Chlorocebus sabaeus BAZ1A (Bromodomain adjacent to zinc finger domain 1A)

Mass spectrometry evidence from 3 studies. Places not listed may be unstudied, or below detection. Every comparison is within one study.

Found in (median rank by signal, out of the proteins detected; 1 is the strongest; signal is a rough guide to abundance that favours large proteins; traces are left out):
COS-7 cells | #610 of 7900 (1 study)
Vero E6 cells (Chlorocebus sabaeus with Severe acute respiratory syndrome coronavirus 2) | #1700 of 5200 (2 studies, 760 to 2700)
Vero E6 cells | #1900 of 5100 (2 studies, 960 to 2700)